## Transmembrane protein (BT_4191) in Bacteroides thetaiotaomicron

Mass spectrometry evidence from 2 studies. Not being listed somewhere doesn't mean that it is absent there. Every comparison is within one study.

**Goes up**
- mucin vs glucose as sole carbon source — Bacteroides thetaiotaomicron VPI-5482 cultures in minimal medium — 2.4-fold (n=3)
- soy protein vs glucose as sole carbon source — Bacteroides thetaiotaomicron VPI-5482 cultures in minimal medium — 2.9-fold (n=3)
- BT1221 (G6PDH) deletion vs wild type — whole cells of Bacteroides thetaiotaomicron VPI-5482 — 1.8-fold (n=6)